## OARD1 (Macro domain-containing protein) in Gallus gallus

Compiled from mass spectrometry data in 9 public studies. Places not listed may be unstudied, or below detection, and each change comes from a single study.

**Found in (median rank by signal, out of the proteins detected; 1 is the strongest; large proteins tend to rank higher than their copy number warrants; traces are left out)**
* breast muscle | rank 180 of 1300 (1 study)
* liver | rank 1300 of 5300 (1 study)
* DT40 cells | rank 1400 of 5100 (2 studies, 1200 to 1500)
* midbrain | rank 1800 of 5800 (1 study)
* brain | rank 2400 of 6300 (1 study)
* chondrogenic micromass culture | rank 3000 of 5900 (1 study)
* bursa of Fabricius (Gallus gallus with Reticuloendotheliosis virus) | rank 3000 of 5600 (1 study)

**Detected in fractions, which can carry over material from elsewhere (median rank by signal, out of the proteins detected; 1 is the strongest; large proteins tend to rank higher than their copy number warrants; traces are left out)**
* DT40 cells, chromatin | rank 1600 of 5700 (1 study)

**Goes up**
* day 15 vs day 1 of chondrogenic culture [chondrogenic micromass cultures from chicken embryonic limb bud chondroprogenitor cells]: 2.4-fold (n=3)
* day 6 vs day 1 of chondrogenic culture [chondrogenic micromass cultures from chicken embryonic limb bud chondroprogenitor cells]: 2.4-fold (n=3)

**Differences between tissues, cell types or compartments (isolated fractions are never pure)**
* migrasomes (collagen) vs cell body [Gallus gallus embryo cells]: 1.4-fold lower (n=3)